**Atic (Bifunctional purine biosynthesis protein ATIC) in Cricetulus griseus**

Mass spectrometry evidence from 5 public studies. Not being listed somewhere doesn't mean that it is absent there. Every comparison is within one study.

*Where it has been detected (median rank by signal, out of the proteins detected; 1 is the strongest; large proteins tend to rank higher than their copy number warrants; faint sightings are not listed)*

• CHO-K1 cells; rank 110 of 3700 (4 studies, 68 to 260)
• CHO-K1GS cells; rank 410 of 4700 (1 study)

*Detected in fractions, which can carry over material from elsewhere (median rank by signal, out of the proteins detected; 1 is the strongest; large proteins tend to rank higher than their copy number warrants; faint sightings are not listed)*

• CHO-K1 cells, microvesicles; rank 82 of 300 (1 study)
• CHO cells, culture medium; rank 220 of 1400 (1 study)

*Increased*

• non-antibody-producing CHO-K1GS cells grown in shake-flask culture; stationary phase (168 h) vs exponential growth phase (96 h): 1.5x (n=4)